**At1g09290 (Uncharacterized protein At1g09290) in Arabidopsis thaliana**

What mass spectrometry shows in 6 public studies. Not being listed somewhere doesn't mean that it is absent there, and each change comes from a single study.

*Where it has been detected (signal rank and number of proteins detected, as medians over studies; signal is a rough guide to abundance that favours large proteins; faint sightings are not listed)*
* whole plant [rank 4000 of 10000 (1 study)]
* seedling [rank 3900 of 6000 (2 studies, 3500 to 4300)]
* seed [rank 5300 of 7800 (1 study)]

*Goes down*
* Cvi-0 vs Col-0, imbibed seeds, monosomal fraction [seeds of Arabidopsis thaliana accession Cvi-0 vs seeds of Arabidopsis thaliana accession Col-0]: 2× (n=3)
* nitrogen starvation vs control with nitrogen, in atg5 knockout [Arabidopsis thaliana plants]: 1.7× (n=4)
* carbon starvation vs control with carbon, in atg7 knockout [Arabidopsis thaliana plants]: quantified only in atg7 control (n=4)
* nitrogen starvation vs control with nitrogen, in atg7 knockout [Arabidopsis thaliana plants]: 1.7× (n=4)
* carbon starvation vs control with carbon, in atg8 nine-gene mutant [Arabidopsis thaliana plants]: 3.4× (n=4)